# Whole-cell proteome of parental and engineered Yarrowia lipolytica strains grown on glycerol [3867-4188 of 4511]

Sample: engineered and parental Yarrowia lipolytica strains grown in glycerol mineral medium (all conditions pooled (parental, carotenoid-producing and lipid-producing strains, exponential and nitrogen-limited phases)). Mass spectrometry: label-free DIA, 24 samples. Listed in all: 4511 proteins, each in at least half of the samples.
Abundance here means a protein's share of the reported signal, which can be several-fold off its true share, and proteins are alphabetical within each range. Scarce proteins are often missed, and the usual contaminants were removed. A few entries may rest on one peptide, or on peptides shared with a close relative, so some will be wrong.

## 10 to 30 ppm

| gene | protein name |
| --- | --- |
| B0I71DRAFT_130208 | SRR1-like domain-containing protein |
| B0I71DRAFT_131634 | Large ribosomal subunit protein uL14m |
| B0I71DRAFT_133378 | CCHC-type domain-containing protein |
| B0I71DRAFT_147299 | SET domain-containing protein |
| B0I71DRAFT_36284 | RING-type domain-containing protein |
| B0I71DRAFT_42006 | Zn(2)-C6 fungal-type domain-containing protein |
| B0I71DRAFT_91340 | Nucleophile aminohydrolase |
| YALI1_C11883g | Endonuclease/exonuclease/phosphatase domain-containing protein |

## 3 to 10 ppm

| gene | name |
| --- | --- |
| ALG14 |  |
| ATG11 |  |
| ATG13 |  |
| B0I71DRAFT_102433 | eIF-2-alpha kinase GCN2 |
| B0I71DRAFT_1035 | DUF1748-domain-containing protein |
| B0I71DRAFT_104294 | BTB domain-containing protein |
| B0I71DRAFT_105106 | Uncharacterized protein |
| B0I71DRAFT_11531 | Ribonuclease P/MRP protein subunit POP5 |
| B0I71DRAFT_115537 | Chloride channel protein |
| B0I71DRAFT_121376 | tRNA dimethylallyltransferase |
| B0I71DRAFT_125705 | Septin-domain-containing protein |
| B0I71DRAFT_125900 | Uncharacterized protein |
| B0I71DRAFT_126101 | beta-glucosidase |
| B0I71DRAFT_126159 | DNA repair and recombination protein RAD52 |
| B0I71DRAFT_126219 | WD40-repeat-containing domain protein |
| B0I71DRAFT_126383 | Pre-mRNA-splicing factor |
| B0I71DRAFT_126387 | Wings apart-like protein C-terminal domain-containing protein |
| B0I71DRAFT_126460 | CHY zinc finger-domain-containing protein |
| B0I71DRAFT_126525 | Origin recognition complex subunit 3 N-terminus-domain-containing protein |
| B0I71DRAFT_126529 | DUF202 domain-containing protein |
| B0I71DRAFT_126646 | General substrate transporter |
| B0I71DRAFT_126690 | Uncharacterized protein |
| B0I71DRAFT_126796 | SNF2 family N-terminal domain-domain-containing protein |
| B0I71DRAFT_126819 | Uncharacterized protein |
| B0I71DRAFT_126834 | Uncharacterized protein |
| B0I71DRAFT_126851 | RRM domain-containing protein |
| B0I71DRAFT_126906 | Cytochrome P450 |
| B0I71DRAFT_126918 | UV radiation resistance protein and autophagy-related subunit 14-domain-containing protein |
| B0I71DRAFT_126930 | FAR-17a/AIG1-like protein |
| B0I71DRAFT_127048 | H/ACA ribonucleoprotein complex non-core subunit NAF1 |
| B0I71DRAFT_127111 | Uncharacterized protein |
| B0I71DRAFT_127257 | Calponin homology domain-containing protein |
| B0I71DRAFT_127262 | Uncharacterized protein |
| B0I71DRAFT_127276 | Domain of Kin17 curved DNA-binding protein-domain-containing protein |
| B0I71DRAFT_127303 | methionyl-tRNA formyltransferase |
| B0I71DRAFT_127326 | RanGTP-binding protein-domain-containing protein |
| B0I71DRAFT_127467 | UDP-N-acetylglucosamine--dolichyl-phosphate N-acetylglucosaminephosphotransferase |
| B0I71DRAFT_127484 | Chitin synthase |
| B0I71DRAFT_127613 | C3HC zinc finger-like-domain-containing protein |
| B0I71DRAFT_127710 | Homeobox domain-containing protein |
| B0I71DRAFT_127835 | Uncharacterized protein |
| B0I71DRAFT_127849 | DUF3020 domain-containing protein |
| B0I71DRAFT_127904 | Uncharacterized protein |
| B0I71DRAFT_127909 | Uncharacterized protein |
| B0I71DRAFT_127917 | RING-type E3 ubiquitin transferase |
| B0I71DRAFT_127949 | Uncharacterized protein |
| B0I71DRAFT_128016 | Uncharacterized protein |
| B0I71DRAFT_128049 | Cdc14 phosphatase binding protein N-terminus-domain-containing protein |
| B0I71DRAFT_128053 | Pre-RNA processing PIH1/Nop17-domain-containing protein |
| B0I71DRAFT_128072 | GID complex catalytic subunit 2 |
| B0I71DRAFT_128221 | Histone-fold-containing protein |
| B0I71DRAFT_128272 | Cation efflux family-domain-containing protein |
| B0I71DRAFT_128356 | DNA-directed RNA polymerases I, II, and III subunit RPABC5 |
| B0I71DRAFT_128369 | Uncharacterized protein |
| B0I71DRAFT_128450 | Cornichon |
| B0I71DRAFT_12860 | Kinase-like domain-containing protein |
| B0I71DRAFT_128629 | Acyl-CoA N-acyltransferase |
| B0I71DRAFT_128655 | Uncharacterized protein |
| B0I71DRAFT_128707 | Anaphase-promoting complex subunit 15 |
| B0I71DRAFT_128714 | CDP-alcohol phosphatidyltransferase-domain-containing protein |
| B0I71DRAFT_128759 | Uncharacterized protein |
| B0I71DRAFT_128782 | RRN6 beta-propeller domain-containing protein |
| B0I71DRAFT_128826 | Pyroglutamyl-peptidase I |
| B0I71DRAFT_128895 | Kinesin-like protein |
| B0I71DRAFT_128919 | Di-sulfide bridge nucleocytoplasmic transport domain-domain-containing protein |
| B0I71DRAFT_129276 | Phosphatidylinositol 4-kinase |
| B0I71DRAFT_129381 | C2H2-type domain-containing protein |
| B0I71DRAFT_129625 | Uncharacterized protein |
| B0I71DRAFT_129713 | Uncharacterized protein |
| B0I71DRAFT_129843 | Uncharacterized protein |
| B0I71DRAFT_129844 | Uncharacterized protein |
| B0I71DRAFT_129880 | tRNA-dihydrouridine synthase |
| B0I71DRAFT_129913 | RNase P subunit p30-domain-containing protein |
| B0I71DRAFT_129937 | RRM domain-containing protein |
| B0I71DRAFT_129997 | STB6-like N-terminal domain-containing protein |
| B0I71DRAFT_130194 | BHLH domain-containing protein |
| B0I71DRAFT_130210 | Mannan endo-1,6-alpha-mannosidase |
| B0I71DRAFT_130212 | ML-like domain-containing protein |
| B0I71DRAFT_130223 | WD40-repeat-containing domain protein |
| B0I71DRAFT_130316 | EF-hand domain-containing protein |
| B0I71DRAFT_130451 | Peroxisome assembly protein 12 |
| B0I71DRAFT_130463 | General transcription and DNA repair factor IIH |
| B0I71DRAFT_130497 | Putative serine esterase-domain-containing protein |
| B0I71DRAFT_130651 | Uncharacterized protein |
| B0I71DRAFT_130670 | Uncharacterized protein |
| B0I71DRAFT_130735 | Extradiol ring-cleavage dioxygenase, class III enzyme, subunit B |
| B0I71DRAFT_131026 | Uncharacterized protein |
| B0I71DRAFT_131051 | Cyclin-like protein |
| B0I71DRAFT_131128 | General substrate transporter |
| B0I71DRAFT_13121 | Endonuclease/exonuclease/phosphatase |
| B0I71DRAFT_131299 | Uncharacterized protein |
| B0I71DRAFT_131314 | DUF155 domain-containing protein |
| B0I71DRAFT_131408 | Shr3 amino acid permease chaperone |
| B0I71DRAFT_131418 | Abnormal eversion of vulva protein 20 |
| B0I71DRAFT_131420 | Pentatricopeptide repeat-containing protein |
| B0I71DRAFT_131443 | PQ loop repeat-domain-containing protein |
| B0I71DRAFT_131558 | Auxin efflux carrier |
| B0I71DRAFT_131880 | Zn(2)-C6 fungal-type domain-containing protein |
| B0I71DRAFT_131897 | J domain-containing protein |
| B0I71DRAFT_131923 | ZZ-type domain-containing protein |
| B0I71DRAFT_132146 | Armadillo-type protein |
| B0I71DRAFT_132239 | Uncharacterized protein |
| B0I71DRAFT_132307 | Uncharacterized protein |
| B0I71DRAFT_132595 | Mitochondrial carrier domain-containing protein |
| B0I71DRAFT_132645 | Translin |
| B0I71DRAFT_132726 | 2-dehydropantoate 2-reductase |
| B0I71DRAFT_132865 | Polyadenylate-binding protein |
| B0I71DRAFT_132976 | SGNH hydrolase-type esterase domain-containing protein |
| B0I71DRAFT_132979 | tRNA-splicing endonuclease subunit Sen2 |
| B0I71DRAFT_133045 | Uncharacterized protein |
| B0I71DRAFT_133091 | Anaphase-promoting complex subunit 4 |
| B0I71DRAFT_133107 | Arrestin C-terminal-like domain-containing protein |
| B0I71DRAFT_133227 | Ctf8-domain-containing protein |
| B0I71DRAFT_133339 | Arrestin-like N-terminal domain-containing protein |
| B0I71DRAFT_133346 | OPT oligopeptide transporter protein-domain-containing protein |
| B0I71DRAFT_133416 | ribonuclease H |
| B0I71DRAFT_133437 | Uncharacterized protein |
| B0I71DRAFT_133439 | Transcriptional regulatory protein LGE1-domain-containing protein |
| B0I71DRAFT_133474 | Amino acid permease/ SLC12A domain-containing protein |
| B0I71DRAFT_133590 | Uncharacterized protein |
| B0I71DRAFT_133660 | DNA replication complex GINS protein PSF3 |
| B0I71DRAFT_133766 | Golgi CORVET complex core vacuolar protein 8-domain-containing protein |
| B0I71DRAFT_133860 | Regulator of chromosome condensation 1/beta-lactamase-inhibitor protein II |
| B0I71DRAFT_133908 | Prefoldin |
| B0I71DRAFT_134039 | Major facilitator superfamily domain-containing protein |
| B0I71DRAFT_134040 | CDC45 family |
| B0I71DRAFT_134219 | Mis12 protein-domain-containing protein |
| B0I71DRAFT_134254 | Docking domain of Afi1 for Arf3 in vesicle trafficking-domain-containing protein |
| B0I71DRAFT_134370 | Cenp-O kinetochore centromere component-domain-containing protein |
| B0I71DRAFT_134371 | Inositol phospholipid synthesis and fat-storage-inducing TM-domain-containing protein |
| B0I71DRAFT_134434 | Delta(14)-sterol reductase |
| B0I71DRAFT_134460 | Small ribosomal subunit protein mS38 |
| B0I71DRAFT_134606 | Asteroid domain-containing protein |
| B0I71DRAFT_134678 | Chloride channel |
| B0I71DRAFT_134973 | Prefoldin beta-like protein |
| B0I71DRAFT_135071 | Ribonuclease H |
| B0I71DRAFT_135141 | Pro-apoptotic serine protease NMA111 |
| B0I71DRAFT_135146 | Uncharacterized protein |
| B0I71DRAFT_135216 | Uncharacterized protein |
| B0I71DRAFT_135491 | Mitochondrial carrier domain-containing protein |
| B0I71DRAFT_135500 | Mitochondrial carrier domain-containing protein |
| B0I71DRAFT_135539 | ATP-NAD kinase-like domain-containing protein |
| B0I71DRAFT_135541 | Component of IIS longevity pathway SMK-1-domain-containing protein |
| B0I71DRAFT_135577 | Protein YTP1 |
| B0I71DRAFT_135620 | non-specific serine/threonine protein kinase |
| B0I71DRAFT_135640 | Non-homologous end-joining factor 1 |
| B0I71DRAFT_135685 | Nucleotide-sugar transporter-domain-containing protein |
| B0I71DRAFT_135693 | Uncharacterized protein |
| B0I71DRAFT_135699 | Vacuolar import and degradation protein-domain-containing protein |
| B0I71DRAFT_135773 | DNA-directed RNA polymerase |
| B0I71DRAFT_135889 | Endoplasmic reticulum-based factor for assembly of V-ATPase-domain-containing protein |
| B0I71DRAFT_135907 | Armadillo-type protein |
| B0I71DRAFT_135916 | Uncharacterized protein |
| B0I71DRAFT_135920 | Uncharacterized protein |
| B0I71DRAFT_135951 | WD40-repeat-containing domain protein |
| B0I71DRAFT_135956 | DNA mismatch repair protein |
| B0I71DRAFT_135989 | Uncharacterized protein |
| B0I71DRAFT_136113 | ubiquitinyl hydrolase 1 |
| B0I71DRAFT_136143 | Peroxisomal biogenesis factor 11 |
| B0I71DRAFT_136200 | Anaphase promoting complex subunit 8 |
| B0I71DRAFT_136241 | WD40-repeat-containing domain protein |
| B0I71DRAFT_136269 | S-adenosyl-L-methionine-dependent methyltransferase |
| B0I71DRAFT_136278 | Uncharacterized protein |
| B0I71DRAFT_136302 | Protein LOT5 |
| B0I71DRAFT_136429 | Uncharacterized protein |
| B0I71DRAFT_136478 | Uncharacterized protein |
| B0I71DRAFT_136611 | Uncharacterized protein |
| B0I71DRAFT_136654 | non-specific serine/threonine protein kinase |
| B0I71DRAFT_136776 | Mechanosensitive ion channel protein |
| B0I71DRAFT_136788 | Uncharacterized protein |
| B0I71DRAFT_136825 | HRDC-like protein |
| B0I71DRAFT_136930 | Uncharacterized protein |
| B0I71DRAFT_136957 | TEA/ATTS domain family-domain-containing protein |
| B0I71DRAFT_136958 | ATP-dependent RNA helicase SUV3, mitochondrial |
| B0I71DRAFT_136998 | Alpha/Beta hydrolase protein |
| B0I71DRAFT_137144 | Cell division protein anillin-domain-containing protein |
| B0I71DRAFT_137224 | Uncharacterized protein |
| B0I71DRAFT_137364 | Ubiquitin-like protease family profile domain-containing protein |
| B0I71DRAFT_13813 | Uncharacterized protein |
| B0I71DRAFT_139264 | ZIP zinc transporter-domain-containing protein |
| B0I71DRAFT_139325 | Amino acid permease-domain-containing protein |
| B0I71DRAFT_141451 | MADS-box domain-containing protein |
| B0I71DRAFT_141764 | Uncharacterized protein |
| B0I71DRAFT_14488 | [PSI+] induction protein 2 |
| B0I71DRAFT_145586 | G/T mismatch-specific thymine DNA glycosylase |
| B0I71DRAFT_15036 | Uncharacterized protein |
| B0I71DRAFT_152619 | Uncharacterized protein |
| B0I71DRAFT_15332 | Mitochondrial carrier domain-containing protein |
| B0I71DRAFT_158199 | Kinase-like domain-containing protein |
| B0I71DRAFT_159069 | Zn(2)-C6 fungal-type domain-containing protein |
| B0I71DRAFT_161586 | Thioredoxin domain-containing protein |
| B0I71DRAFT_161950 | CCZ1/INTU/HSP4 first Longin domain-containing protein |
| B0I71DRAFT_16250 | Aquaporin-like protein |
| B0I71DRAFT_163895 | Cytidine deaminase-like protein |
| B0I71DRAFT_164271 | Gti1/Pac2 family-domain-containing protein |
| B0I71DRAFT_164499 | Uncharacterized protein |
| B0I71DRAFT_170027 | Gti1/Pac2 family-domain-containing protein |
| B0I71DRAFT_170896 | Major facilitator superfamily domain-containing protein |
| B0I71DRAFT_172087 | Zn(2)-C6 fungal-type domain-containing protein |
| B0I71DRAFT_172796 | Cell wall protein |
| B0I71DRAFT_172857 | peptidylprolyl isomerase |
| B0I71DRAFT_173098 | Uncharacterized protein |
| B0I71DRAFT_17363 | Acyl-CoA N-acyltransferase |
| B0I71DRAFT_174631 | Mono-functional DNA-alkylating methyl methanesulfonate N-term-domain-containing protein |
| B0I71DRAFT_175475 | Cell morphogenesis N-terminal-domain-containing protein |
| B0I71DRAFT_175836 | Uncharacterized protein |
| B0I71DRAFT_18782 | Peptidase S24/S26A/S26B/S26C |
| B0I71DRAFT_20136 | Kinesin-like protein |
| B0I71DRAFT_21440 | BZIP domain-containing protein |
| B0I71DRAFT_24611 | F-box domain-containing protein |
| B0I71DRAFT_25552 | Tubulin binding cofactor C-domain-containing protein |
| B0I71DRAFT_26463 | AP complex subunit sigma |
| B0I71DRAFT_26552 | Ras GTPase-activating-like protein IQG1 |
| B0I71DRAFT_26571 | Putative zinc finger in N-recognin-domain-containing protein |
| B0I71DRAFT_27208 | GYF domain-containing protein |
| B0I71DRAFT_27222 | J domain-containing protein |
| B0I71DRAFT_27440 | Uncharacterized protein |
| B0I71DRAFT_27617 | Uncharacterized protein |
| B0I71DRAFT_28049 | Transcriptional regulatory protein TOD6 |
| B0I71DRAFT_2866 | SPIN90/Ldb17 leucine-rich domain-containing protein |
| B0I71DRAFT_29222 | U1-type domain-containing protein |
| B0I71DRAFT_30383 | Uncharacterized protein |
| B0I71DRAFT_30894 | Uncharacterized protein |
| B0I71DRAFT_36389 | [RNA-polymerase]-subunit kinase |
| B0I71DRAFT_38014 | Mitochondrial PGP phosphatase |
| B0I71DRAFT_38308 | 1-phosphatidylinositol-3-phosphate 5-kinase |
| B0I71DRAFT_4175 | Uncharacterized protein |
| B0I71DRAFT_41977 | Protein ASI1 |
| B0I71DRAFT_42007 | Uncharacterized protein |
| B0I71DRAFT_43685 | Elongator complex protein 5 |
| B0I71DRAFT_44000 | NUDIX hydrolase domain-like protein |
| B0I71DRAFT_44722 | YT521-B-like domain-domain-containing protein |
| B0I71DRAFT_44942 | Ribonuclease H |
| B0I71DRAFT_45042 | Uncharacterized protein |
| B0I71DRAFT_46489 | Uncharacterized protein |
| B0I71DRAFT_6690 | Phosphatase 2C-like domain-containing protein |
| B0I71DRAFT_6783 | ER lumen protein retaining receptor-domain-containing protein |
| B0I71DRAFT_77520 | Glycoside hydrolase superfamily |
| B0I71DRAFT_78242 | C2H2-type domain-containing protein |
| B0I71DRAFT_82597 | mRNA export factor GLE1 |
| B0I71DRAFT_83890 | [acyl-carrier-protein] S-malonyltransferase |
| B0I71DRAFT_85041 | Thiamine diphosphate-binding protein |
| B0I71DRAFT_86271 | Transcription initiation factor TFIID subunit 13 |
| B0I71DRAFT_86631 | RNA ligase/cyclic nucleotide phosphodiesterase |
| B0I71DRAFT_87491 | beta-glucosidase |
| B0I71DRAFT_88636 | Restriction endonuclease type II-like protein |
| B0I71DRAFT_98011 | PPP4R2-domain-containing protein |
| B0I71DRAFT_99365 | Uncharacterized protein |
| BMT2 |  |
| CCM1 |  |
| CEX1 |  |
| COX10 |  |
| GET1 |  |
| IND1 |  |
| MED7 |  |
| MMM1-2 |  |
| MSH3 |  |
| NUF2 |  |
| PEX19 |  |
| PEX2 |  |
| PEX24 |  |
| POL2 |  |
| PRP46 |  |
| PSF1 |  |
| PSF2 |  |
| RAD18 |  |
| RFT1 |  |
| SET1 |  |
| SRB2 |  |
| SWC5 |  |
| SYF1 |  |
| SYF2 |  |
| UBA4 |  |
| VRG4 |  |
| XPR6 |  |
| YALI0E18612g | UPF0507 protein YALI0E18612g |
| YALI0_B00154g | YALI0B00154p |
| YALI0_B06897g | DNA helicase |
| YALI0_B12056g | YALI0B12056p |
| YALI0_B15378g | YALI0B15378p |
| YALI0_C06600g | YALI0C06600p |
| YALI0_C10450g | YALI0C10450p |
| YALI0_C19756g | YALI0C19756p |
| YALI0_C23430g | YALI0C23430p |
| YALI0_D02607g | ATP-dependent DNA helicase |
| YALI0_D02805g | Actin-related protein 2/3 complex subunit 4 |
| YALI0_D09955g | U1 small nuclear ribonucleoprotein component SNU71 |
| YALI0_D18678g | YALI0D18678p |
| YALI0_E06519g | non-specific serine/threonine protein kinase |
| YALI0_E11187g | Non-structural maintenance of chromosomes element 4 |
| YALI0_E15400g | Aldehyde dehydrogenase |
| YALI0_E29557g | YALI0E29557p |
| YALI0_E31845g | YALI0E31845p |
| YALI0_F12023g | YALI0F12023p |
| YALI0_F13937g | Formate dehydrogenase |
| YALI0_F26081g | YALI0F26081p |
| YALI1_A13713g | ZZ-type domain-containing protein |
| YALI1_A17671g | Inositol polyphosphate-related phosphatase domain-containing protein |
| YALI1_A20089g | Mesaconyl-C(4)-CoA hydratase |
| YALI1_B04759g | Transcription factor Iwr1 domain-containing protein |
| YALI1_C20023g | PrpF protein |
| YALI1_D20257g | Patatin-like phospholipase domain-containing protein |
| YALI1_D20662g | Sulfiredoxin |
| YALI1_D24508g | Uncharacterized protein |
| YALI1_D26721g | Ubiquitin-like protease family profile domain-containing protein |
| YALI1_D34232g | t-SNARE coiled-coil homology domain-containing protein |
| YALI1_D35735g | Thioredoxin reductase |
| YALI1_E20029g | Uncharacterized protein |
| YALI1_E28903g | Zn(2)-C6 fungal-type domain-containing protein |
| YALI1_E32396g | peptidyl-tRNA hydrolase |
| YALI1_E37063g | V-type proton ATPase proteolipid subunit |
| YALI1_F07376g | Matrin-type domain-containing protein |
| YALI1_F24699g | VPS37 C-terminal domain-containing protein |
| YJU2 |  |